**Proteome response of Saccharomyces cerevisiae to 30 minutes at 42 °C under proteasome inhibition**

Yeast cultures pretreated with the proteasome inhibitor bortezomib were heat stressed at 42 °C for 30 minutes and compared with bortezomib-treated cultures kept at 25 °C. At this temperature many proteins begin to misfold and aggregate, and the heat shock response induces chaperones and disaggregases. With the proteasome inhibited, rising levels mainly reflect induced synthesis.

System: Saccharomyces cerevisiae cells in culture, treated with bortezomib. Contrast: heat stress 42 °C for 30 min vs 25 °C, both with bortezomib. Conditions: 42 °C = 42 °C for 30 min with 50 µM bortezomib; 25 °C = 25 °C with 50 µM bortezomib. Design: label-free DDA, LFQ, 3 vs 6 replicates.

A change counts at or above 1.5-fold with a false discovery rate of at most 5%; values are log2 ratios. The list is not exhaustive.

Of 1794 proteins compared, 34 were higher and 4 lower in “42 °C” than in “25 °C”.

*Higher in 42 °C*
Heat shock protein SSA4 (SSA4): +4.6, 3/3 agree; Heat shock protein 26 (HSP26): +4.0, 3/3 agree; Restriction of telomere capping protein 3 (RTC3): +3.7, 3/3 agree; Heat shock protein 78, mitochondrial (HSP78): +2.9, 3/3 agree; Heat shock protein 104 (HSP104): +2.8, 3/3 agree; Uncharacterized RNA-binding protein YGR250C (YGR250C): +2.7, 3/3 agree; Hsp70 nucleotide exchange factor FES1 (FES1): +2.2, 3/3 agree; Aldehyde dehydrogenase [NAD(P)+] 2 (ALD3): +2.2, 3/3 agree; Citrate synthase, peroxisomal (CIT2): +2.1, 3/3 agree; Trehalose synthase complex regulatory subunit TSL1 (TSL1): +1.8, 3/3 agree; ATP-dependent molecular chaperone HSP82 (HSP82): +1.8, 3/3 agree; Heat shock protein 42 (HSP42): +1.8, 3/3 agree; Phosphoglucomutase 2 (PGM2): +1.7, 3/3 agree; Protein SIS1 (SIS1): +1.6, 3/3 agree; Probable oxidoreductase AIM17 (AIM17): +1.3, 3/3 agree; Peptidyl-prolyl cis-trans isomerase CPR6 (CPR6): +1.3, 3/3 agree; NADPH-dependent aldose reductase GRE3 (GRE3): +1.2, 3/3 agree; Hexokinase-1 (HXK1): +1.2, 3/3 agree; High-affinity hexose transporter HXT7 (HXT7/HXT6/HXT4): +1.1, 3/3 agree.
Glucokinase-1 (GLK1): +1.1, 3/3 agree; Zinc finger chaperone ZPR1 (ZPR1): +1.1, 3/3 agree; Glutathione-independent glyoxalase HSP31 (HSP31): +1.1, 3/3 agree; Nicotinamidase (PNC1): +1.1, 3/3 agree; Alpha,alpha-trehalose-phosphate synthase [UDP-forming] 56 kDa subunit (TPS1): +1.0, 3/3 agree; 10 kDa heat shock protein, mitochondrial (HSP10): +1.0, 3/3 agree; Endoplasmic reticulum chaperone BiP (KAR2): +1.0, 3/3 agree; Heat shock protein STI1 (STI1): +0.9, 3/3 agree; Endoplasmic oxidoreductin-1 (ERO1): +0.9, 3/3 agree; Golgi/endosome-localized DSC protein 1 (GLD1): +0.9, 3/3 agree; Heat shock protein SSA1 (SSA1): +0.9, 3/3 agree; Hsp90 co-chaperone HCH1 (HCH1): +0.7, 3/3 agree; Mitochondrial protein import protein MAS5 (YDJ1): +0.7, 3/3 agree; Protein APA1 (APA1): +0.6, 3/3 agree; ATP-dependent molecular chaperone HSC82 (HSC82): +0.6, 3/3 agree.

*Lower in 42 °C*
Uncharacterized protein YDL157C, mitochondrial (YDL157C): -1.0, 3/3 agree; Essential for maintenance of the cell wall protein 1 (EMW1): -0.8, 3/3 agree; Pre-mRNA-splicing factor PRP9 (PRP9): -0.6, 3/3 agree; Homocitrate dehydratase, mitochondrial (ACO2): -0.6, 3/3 agree.

The increases are dominated by the chaperone network: Hsp70 SSA4 and its cofactors FES1, SIS1 and STI1, Hsp90 HSP82 and CPR6, the small heat shock proteins HSP26 and HSP42, and the disaggregases HSP104 and HSP78. The ER chaperone KAR2 and the oxidoreductase ERO1 also rise modestly, and very few proteins fall.